TGGT1_247770, Transmembrane protein in Toxoplasma gondii

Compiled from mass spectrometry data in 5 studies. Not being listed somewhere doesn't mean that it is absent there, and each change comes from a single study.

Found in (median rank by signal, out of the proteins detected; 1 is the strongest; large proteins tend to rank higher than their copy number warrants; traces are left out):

* cultured cells; #700 of 2600 (1 study)
* tachyzoites; #1100 of 4400 (3 studies, 600 to 1700)

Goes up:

* 1% oxygen vs 21% oxygen, in parasites with wild-type TgPRO — Toxoplasma gondii tachyzoites (RH dKU80 background) complemented with TgPRO, grown in human fibroblasts and isolated — 1.6x (n=3)
* 1% oxygen vs 21% oxygen, in parasites with RNA-binding-deficient TgPRO mutant — Toxoplasma gondii tachyzoites (RH dKU80 background) complemented with TgPRO, grown in human fibroblasts and isolated — 1.3x (n=3)